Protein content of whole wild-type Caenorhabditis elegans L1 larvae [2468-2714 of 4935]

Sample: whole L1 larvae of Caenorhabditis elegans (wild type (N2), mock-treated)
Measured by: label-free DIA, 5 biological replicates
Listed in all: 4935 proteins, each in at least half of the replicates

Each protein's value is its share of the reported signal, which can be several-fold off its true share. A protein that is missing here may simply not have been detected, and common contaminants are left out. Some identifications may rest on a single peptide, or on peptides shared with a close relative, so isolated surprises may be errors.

ETHE1 (Human ETHylmalonic Encephalopathy) homolog (ethe-1) [O17636]: 52 ppm; ECm29 Proteasome adaptor and Scaffold (H04D03.3) [O45608]: 52 ppm; C2H2-type domain-containing protein (Y111B2A.10) [Q9BHL3]: 52 ppm; Uncharacterized protein (Y57E12AL.6) [Q9N336]: 52 ppm; ENdoSulfine Alpha (ensa-1) [Q9XU56]: 52 ppm; Suppressor with Morphological effect on Genitalia (smg-4) [Q8WQF3]: 52 ppm; Transient receptor potential cation channel subfamily A member 1 homolog (trpa-1) [Q18297]: 52 ppm; EXOSome (Multiexonuclease complex) component (exos-8) [Q95QG7]: 52 ppm; Major facilitator superfamily (MFS) profile domain-containing protein (K11D9.3) [G5EEI9]: 52 ppm; PIX (PAK (p21-activated kinase) Interacting eXchange factor) homolog (pix-1) [Q21430]: 52 ppm; EF-hand domain-containing protein (F16F9.3) [A8WFM7]: 52 ppm; PIH1 N-terminal domain-containing protein (F32D8.4) [Q19965]: 52 ppm; CRC domain-containing protein (ZK287.1) [Q23460]: 52 ppm; ELRR (Extracellular Leucine-Rich Repeat) ONly (lron-8) [Q9N5D7]: 52 ppm; Vertebrate proteoglycan TESTican homolog (test-1) [O44466]: 52 ppm; CREB homolog crh-2 (crh-2) [Q4JFH9]: 52 ppm; tRNA/rRNA methyltransferase SpoU type domain-containing protein (T14B4.1) [Q22484]: 51 ppm; MIF (Macrophage migration Inhibitory Factor) related (mif-4) [Q9GUG4]: 51 ppm; Vacuolar ATPase assembly protein VMA22 (F02E9.1) [O01314]: 51 ppm; Mitochondrial Ribosomal Protein, Small (mrps-33) [Q19685]: 51 ppm; Sensory AXon guidance (sax-2) [Q5DX48]: 51 ppm; TBC (Tre-2/Bub2/Cdc16) domain family (tbc-7) [Q8MQB0]: 51 ppm; NanOS related (nos-3) [O62486]: 51 ppm; Cleavage and Polyadenylation Specificity Factor (cpsf-3) [Q95PY8]: 51 ppm; CHiTinase (cht-4) [Q965P2]: 51 ppm; Large ribosomal subunit protein uL5A (rpl-11.1) [Q94300]: 51 ppm; EGF-like domain-containing protein (F40A3.2) [O16265]: 51 ppm.
Nx (znf-706) [G5EDA6]: 51 ppm; CTCHY-type domain-containing protein (F33A8.4) [O62214]: 51 ppm; Gamma-glutamylcyclotransferase family protein (F42A10.9) [Q65ZK1]: 51 ppm; tRNA (adenine(58)-N(1))-methyltransferase catalytic subunit TRMT61A (W02A11.1) [G5EGR8]: 51 ppm; AQuaPorin or aquaglyceroporin related (aqp-7) [Q21473]: 51 ppm; Integrase zinc-binding domain-containing protein (K04G7.1) [Q21234]: 51 ppm; TYRosinase (tyr-4) [O01497]: 51 ppm; Calsyntenin-1 (casy-1) [G5ED46]: 51 ppm; C3H1-type domain-containing protein (T26A8.4) [Q22805]: 51 ppm; SS18 N-terminal domain-containing protein (ZK973.9) [Q9N4L9]: 51 ppm; C2H2-type domain-containing protein (lin-38) [O45950]: 51 ppm; Suppressor with Morphological effect on Genitalia (smg-3) [C2BR97]: 51 ppm; AT-rich interactive domain-containing protein arid-1 (arid-1) [A0A0K3AXH1]: 51 ppm; Carboxylic ester hydrolase (B0238.1) [O16497]: 50 ppm; small monomeric GTPase (aex-6) [G5EBS5]: 50 ppm; PH domain-containing protein (F11D5.1) [Q27GT9]: 50 ppm; STI1 domain-containing protein (lsy-22) [A7LPI4]: 50 ppm; COLlagen (col-98) [O17805]: 50 ppm; CUB-like domain-containing protein (F55G11.2) [Q9XUD8]: 50 ppm; Major facilitator superfamily (MFS) profile domain-containing protein (T08B1.1) [A0A0K3AVV4]: 50 ppm; Sorbitol dehydrogenase (R04B5.6) [Q21703]: 50 ppm; FHA domain-containing protein (C32E8.5) [P91125]: 50 ppm; Carboxylesterase type B domain-containing protein (T07H6.1) [H2L0K7]: 50 ppm; Carrier protein (C2) (T09F3.2) [G5EEG6]: 50 ppm; Arginyl-tRNA--protein transferase 1 (ate-1) [P90914]: 50 ppm; Related to yeast Vacuolar Protein Sorting factor (vps-15) [Q23669]: 50 ppm; ENTH domain-containing protein (rsd-3) [Q18453]: 50 ppm.
PeRoXisome assembly factor (prx-5) [Q18426]: 50 ppm; OB domain-containing protein (F17C11.4) [Q19515]: 50 ppm; Carboxylic ester hydrolase (F55F3.2) [Q9XUY4]: 50 ppm; C-type LECtin (clec-4) [Q9NAK5]: 50 ppm; SUPpressor (sup-37) [Q8MNV9]: 50 ppm; Multidrug resistance protein mrp-7 (mrp-7) [Q9U2G5]: 50 ppm; RRM domain-containing protein (Y57G11C.9) [Q9U202]: 50 ppm; WAVE (Actin cytoskeleton modulator) homolog (wve-1) [Q9XVK6]: 50 ppm; Serine/threonine-protein kinase zyg-8 (zyg-8) [Q95QC4]: 49 ppm; GRAM domain-containing protein (D2013.6) [Q18966]: 49 ppm; TPX2 (Targeting Protein for Xenopus Klp2)-Like (tpxl-1) [G5EDE7]: 49 ppm; Drf_GBD domain-containing protein (Y50D4C.5) [Q965Q6]: 49 ppm; WW domain-containing protein (Y40B1A.3) [E1NZ12]: 49 ppm; ELM2 domain-containing protein (F18E9.1) [Q19571]: 49 ppm; TransThyretin-Related family domain (ttr-35) [Q19694]: 49 ppm; PH domain-containing protein (F38B7.3) [Q20151]: 49 ppm; Uncharacterized protein (tag-296) [A7DT41]: 49 ppm; FTH domain-containing protein (F16H6.10) [G5ECG9]: 49 ppm; Yeast ERV (ER to Golgi transport Vesicle protein) homolog (erv-46) [Q93878]: 49 ppm; Proton-coupled zinc antiporter SLC30A9, mitochondrial (Y71H2AM.9) [Q3V5J4]: 49 ppm; BTB/POZ Domain-containing protein homolog (btbd-10) [Q21748]: 49 ppm; RNA helicase (Y94H6A.5) [Q688Z3]: 49 ppm; Clip domain-containing protein (F18E9.3) [Q19568]: 49 ppm; Related to yeast Vacuolar Protein Sorting factor (vps-25) [Q9U354]: 49 ppm; Piwi-like protein (ppw-1) [A0A0U1RML5]: 49 ppm; Valyl Amino-acyl tRNA Synthetase (vars-1) [Q23360]: 49 ppm; Succinate dehydrogenase assembly factor 3 (F25H9.7) [P91989]: 49 ppm.
WH2 domain-containing protein (Y56A3A.6) [Q9U225]: 49 ppm; Mitochondrial Ribosomal Protein, Small (mrps-2) [O17004]: 49 ppm; Maestro heat-like repeat-containing protein family member 1 homolog (hpo-27) [K8ERU3]: 49 ppm; Fatty Acid/Retinol binding protein (far-8) [Q21152]: 49 ppm; Acid Alpha Glucosidase Relate (aagr-1) [Q19004]: 49 ppm; C3HC-type domain-containing protein (C49H3.9) [Q9GYR0]: 49 ppm; SXP/RAL-2 family protein Ani s 5-like cation-binding domain-containing protein (ZK822.2) [Q23614]: 49 ppm; EGF-like domain-containing protein (C01B10.6) [H2KYC9]: 49 ppm; Transcription Factor ThreeC subunit (GTF3C homolog) (tftc-3) [Q95PV7]: 49 ppm; Proton-coupled zinc antiporter SLC30A5 (Y105E8A.3) [Q8WQB6]: 49 ppm; aralkylamine N-acetyltransferase (T10B5.4) [A0A0K3ASB6]: 49 ppm; C-type LECtin (clec-42) [Q9XV91]: 49 ppm; VTI (Vesicle Transport through t-SNARE Interaction) homolog (vti-1) [O18230]: 49 ppm; RTP1_C1 domain-containing protein (ekl-6) [Q22528]: 49 ppm; Activator of basal transcription 1 (F57B10.8) [O44734]: 49 ppm; Fungal lipase-type domain-containing protein (C40H1.7) [A0A1I6CM73]: 49 ppm; Tim44-like domain-containing protein (Y62E10A.20) [Q2HQK3]: 49 ppm; GOST seven transmembrane domain-containing protein (C52B9.4) [Q22938]: 48 ppm; BCAS3 WD40 domain-containing protein (F56C9.10) [Q8MQ22]: 48 ppm; TeTratriCopeptide repeat domain protein related (ttc-7) [H2KYB6]: 48 ppm; DNA replication licensing factor mcm-4 (mcm-4) [Q95XQ8]: 48 ppm; Small Nuclear RNA (snRNA) Associated protein (sna-1) [O45149]: 48 ppm; UDP-glucuronosyltransferase (ugt-5) [Q23336]: 48 ppm; Sodium: Neurotransmitter symporter Family (snf-1) [O44752]: 48 ppm; Secreted protein (T02E9.5) [Q9U382]: 48 ppm; Methyltransf_11 domain-containing protein (C51E3.9) [Q8MQ99]: 48 ppm; MI domain-containing protein (Y52B11A.10) [Q9U255]: 48 ppm.
Diacylglycerol kinase (dgk-1) [Q17860]: 48 ppm; Uncharacterized protein (F08F8.9) [Q95ZV9]: 48 ppm; DUF727 domain-containing protein (Y59A8B.25) [Q1RPT8]: 48 ppm; Delta(24)-sterol reductase homolog dhcr-24 (dhcr-24) [O17397]: 48 ppm; P-GlycoProtein related (pgp-9) [G5EG58]: 48 ppm; InCenP homolog (icp-1) [G5EE37]: 48 ppm; UBiquitin Conjugating enzyme (ubc-15) [A0A1T5HUK0]: 48 ppm; TransThyretin-Related family domain (ttr-41) [Q86NH9]: 48 ppm; GSKIP domain-containing protein (T24H7.3) [Q22757]: 48 ppm; Fungus-Induced Protein (fip-5) [Q20276]: 48 ppm; WD40 and FYVE domain protein (wdfy-3) [G5EFJ7]: 48 ppm; Masculinisation Of Germline (mog-3) [G5EBT5]: 48 ppm; Endoplasmic reticulum lectin 1 (Y105E8A.2) [Q9NF22]: 48 ppm; Papilin (mec-1) [Q5ZR40]: 48 ppm; Probable cleavage and polyadenylation specificity factor subunit 1 (cpsf-1) [Q9N4C2]: 48 ppm; RNA Polymerase, Class III (C) (rpc-25) [Q23645]: 48 ppm; Syntaxin-binding protein 1 (T07A9.10) [O44412]: 48 ppm; Piwi domain-containing protein (Y104H12D.2) [Q9N5A2]: 48 ppm; URI (Unconventional prefoldin RPB5 Interactor) homolog (uri-1) [Q966M4]: 48 ppm; RFC (DNA replication factor) family (rfc-1) [Q18841]: 48 ppm; Golgi resident protein GCP60 (Y41E3.7) [O62444]: 48 ppm; GOLD domain-containing protein (K08E4.6) [Q21336]: 48 ppm; FHA domain-containing protein (B0511.7) [O61817]: 48 ppm; General transcription and DNA repair factor IIH subunit TFB5 (gtf-2H5) [Q9N390]: 48 ppm; LSM Sm-like protein (lsm-1) [Q20229]: 48 ppm; Infection Response protein (irg-3) [A0A0M7REP5]: 47 ppm; COLlagen (col-166) [Q86FL7]: 47 ppm.
Glutathione S-Transferase (gst-41) [Q966G8]: 47 ppm; Dysbindin protein homolog (dsbn-1) [Q9XWQ1]: 47 ppm; Probable oligoribonuclease (C08B6.8) [Q17819]: 47 ppm; DyNactin Complex component (dnc-5) [Q9N4I1]: 47 ppm; MSP domain-containing protein (R05F9.9) [Q21745]: 47 ppm; Carboxylic ester hydrolase (C52A10.1) [Q95YC4]: 47 ppm; Heavy chain, Unconventional Myosin (hum-1) [Q19901]: 47 ppm; GATA-type domain-containing protein (lin-66) [O62020]: 47 ppm; MD-2-related lipid-recognition domain-containing protein (F42A10.7) [Q20312]: 47 ppm; Transmembrane protein 53 (T24H10.4) [Q22750]: 47 ppm; RNA helicase (H20J04.4) [Q2WF63]: 47 ppm; DNA/pantothenate metabolism flavoprotein C-terminal domain-containing protein (Y71H2AM.6) [Q9BL36]: 47 ppm; Acetyl-coenzyme A transporter 1 (T26C5.3) [Q22816]: 47 ppm; AP-3 complex subunit delta (apd-3) [Q95X88]: 47 ppm; Protein kinase domain-containing protein (unc-82) [H2KYA7]: 47 ppm; WaRThog (Hedgehog-like family) (wrt-10) [Q09635]: 47 ppm; Vitelline membrane outer layer protein 1 (Y9C9A.1) [Q9N2S5]: 47 ppm; Mic1 domain-containing protein (Y50D4A.4) [Q95Y58]: 47 ppm; MATH (Meprin-associated Traf homology) domain containing (math-34) [H2L040]: 47 ppm; CYtochrome P450 family (cyp-14a5) [Q27531]: 46 ppm; Probable vesicular glutamate transporter eat-4 (eat-4) [P34644]: 46 ppm; Gamma-tubulin complex component (Y39A1A.9) [Q9XX27]: 46 ppm; Translocating chain-associated membrane protein (tram-1) [Q9XXK7]: 46 ppm; Tudor domain-containing protein (F32E10.5) [Q19971]: 46 ppm; Citramalyl-CoA lyase, mitochondrial (C01G10.7) [Q93167]: 46 ppm; Phosphoenolpyruvate synthase (T21C9.6) [Q22649]: 46 ppm; WRB (Human W(Tryptophan)-Rich Basic nuclear protein) homolog (wrb-1) [G4S708]: 46 ppm.
ShKT domain-containing protein (F19H8.2) [O45378]: 46 ppm; Fibronectin type-III domain-containing protein (C34C12.2) [Q09495]: 46 ppm; Glutathione S-transferase (W10C8.4) [O45010]: 46 ppm; SET (Trithorax/polycomb) domain containing (set-29) [Q9BPP1]: 46 ppm; UDP-glucuronosyltransferase (ugt-21) [Q18361]: 46 ppm; SCP domain-containing protein (lon-1) [H2L058]: 46 ppm; Secretory carrier membrane protein (T19C4.1) [Q22570]: 46 ppm; SPINster (Drosophila lysosomal permease) homolog (spin-1) [O01927]: 46 ppm; DeHydrogenases, Short chain (C30G12.2) [Q09486]: 46 ppm; Receptor Mediated Endocytosis (rme-4) [G5ECW9]: 46 ppm; Protein lin-54 (lin-54) [Q95QD7]: 46 ppm; tRNA (adenine(58)-N(1))-methyltransferase non-catalytic subunit TRM6 (ZK858.7) [Q94416]: 46 ppm; SPG (Spastic paraplegia) (spg-20) [O44735]: 46 ppm; Cleft lip and palate transmembrane protein 1 homolog (R166.2) [Q22003]: 46 ppm; Uncharacterized protein (C26B9.3) [Q18200]: 46 ppm; Beta-Casp domain-containing protein (F19F10.12) [Q95ZM2]: 46 ppm; Uncharacterized protein B0303.7 (B0303.7) [P34258]: 46 ppm; Specificity protein transcription factor 3 (sptf-3) [Q9XW26]: 46 ppm; AAA+ ATPase domain-containing protein (K08F4.1) [Q21350]: 46 ppm; Alpha-tubulin N-acetyltransferase 1 (mec-17) [O45100]: 46 ppm; Triokinase/FMN cyclase (W02H5.8) [Q9N5C4]: 46 ppm; N-acyl-phosphatidylethanolamine-hydrolyzing phospholipase D 2 (nape-2) [Q965X9]: 46 ppm; Forkhead box protein O (daf-16) [O16850]: 46 ppm; Uncharacterized protein (cat-1) [Q9GNP0]: 45 ppm; 60S ribosomal protein L29 (rpl-29) [O45226]: 45 ppm; RING-type domain-containing protein (C28G1.5) [A8WFJ8]: 45 ppm; 1,2-dihydroxy-3-keto-5-methylthiopentene dioxygenase (F42F12.4) [Q20340]: 45 ppm.
AT hook Transcription Factor family (attf-3) [G4S460]: 45 ppm; RNA helicase (let-355) [O01598]: 45 ppm; Trafficking protein particle complex subunit 8 (trpp-8) [Q9BI63]: 45 ppm; RNA-binding protein ASD-1 (asd-1) [G5EEW7]: 45 ppm; Putative low density lipoprotein receptor associated protein (37.4 kD) (5N226) [G5EF26]: 45 ppm; Intracelllar PhosphoLipase A family (ipla-6) [Q8MXR3]: 45 ppm; Aminoacylase (C10C5.3) [Q17898]: 45 ppm; RNP (RRM RNA binding domain) containing (rnp-2) [Q21322]: 45 ppm; ELRR (Extracellular Leucine-Rich Repeat) ONly (lron-7) [H2L0D5]: 45 ppm; NAD-capped RNA hydrolase ndx-9 (ndx-9) [Q19427]: 45 ppm; DUF7753 domain-containing protein (F23F1.4) [O17065]: 45 ppm; Diacylglycerol kinase (dgk-2) [H2KYI9]: 45 ppm; Downstream of XBP-1 (dxbp-1) [Q9XWF2]: 45 ppm; CYtochrome P450 family (cyp-35c1) [G5ECD0]: 45 ppm; Gon-2 Extragenic Modifier (gem-4) [Q22422]: 45 ppm; MADF domain transcription factor (madf-3) [Q9N5M0]: 45 ppm; DUF4440 domain-containing protein (C39D10.8) [H2KYM0]: 45 ppm; AdaPtin, Small chain (Clathrin associated complex) (aps-3) [Q8T874]: 45 ppm; FAR-17a/AIG1-like protein (cTel55X.1) [A4F305]: 45 ppm; Uncharacterized protein (H11E01.3) [O61802]: 45 ppm; Enhancer of rudimentary homolog 2 (erh-2) [Q20057]: 45 ppm; ACyLtransferase-like (acl-11) [Q95R12]: 45 ppm; Nuclear Envelope Phosphatase Regulator (nepr-1) [A5PEW7]: 45 ppm; Serine/threonine-protein kinase tousled-like 1 (tlk-1) [P34314]: 45 ppm; Uncharacterized protein ZK688.5 (ZK688.5) [P34675]: 45 ppm; CENP-V/GFA domain-containing protein (F25B4.8) [Q8MNR9]: 45 ppm; Transcription Factor ThreeC subunit (GTF3C homolog) (tftc-1) [U4PBT1]: 45 ppm.
GPN-loop GTPase 3 (Y75B8A.14) [Q9XW68]: 45 ppm; GTL-1 (gtl-1) [G5ECM4]: 45 ppm; CUB-like domain-containing protein (C17H12.8) [O45078]: 45 ppm; Proline-rich protein PRCC (C39E9.11) [Q18535]: 45 ppm; DUF155 domain-containing protein (ZK1010.2) [G5EEZ0]: 45 ppm; TransThyretin-Related family domain (ttr-44) [E3W741]: 44 ppm; Transporter of SR proteins (tsr-1) [O17244]: 44 ppm; Flocculation protein FLO11 (ZK84.1) [Q23635]: 44 ppm; Oxysterol Binding protein (OSBP) Related (obr-3) [Q8MPR9]: 44 ppm; WASP (Actin cytoskeleton modulator) homolog (wsp-1) [Q8MQE6]: 44 ppm; ProGRaNulin homolog (pgrn-1) [Q7JKP2]: 44 ppm; Cation efflux protein cytoplasmic domain-containing protein (R02F11.3) [Q5ZR77]: 44 ppm; DUF19 domain-containing protein (F41E6.12) [O16465]: 44 ppm; Late endosomal/lysosomal adaptor, Mapk (MAPK) and mToR (MTOR) activator homolog (lmtr-5) [O17268]: 44 ppm; Molybdopterin synthase catalytic subunit (T27A3.6) [P91500]: 44 ppm; ZM domain-containing protein (F54D5.15) [Q65ZB4]: 44 ppm; Phosphate transporter (pitr-1) [Q18697]: 44 ppm; HAlF transporter (PGP related) (haf-7) [Q9U275]: 44 ppm; NACHT_N domain-containing protein (Y47H9C.8) [Q9U2B1]: 44 ppm; RING-type domain-containing protein (B0281.3) [O16614]: 44 ppm; Trehalase (tre-3) [G5EG27]: 44 ppm; DeHydrogenases, Short chain (DC2.5) [Q9UAW2]: 44 ppm; DUF4440 domain-containing protein (R02C2.7) [Q7KPV8]: 44 ppm; D-aspartate oxidase 1 (ddo-1) [O45307]: 44 ppm; Heterodimeric GTPase Activating Protein subunit (hgap-1) [V6CLC2]: 44 ppm; Early ELOngation arrest (Y67D2.7) [Q9BKQ7]: 44 ppm; BTB domain-containing protein (W07A12.4) [G5EEX6]: 44 ppm.
Heterogeneous nuclear RibonucleoProtein U (hrpu-1) [F5GUI4]: 44 ppm; Methyl-CpG BinDing protein (mbd-2) [G5ECR1]: 44 ppm; Monoglyceride lipase faah-4 (faah-4) [Q9U217]: 44 ppm; LIN-65L (lin-65) [Q95XN0]: 44 ppm.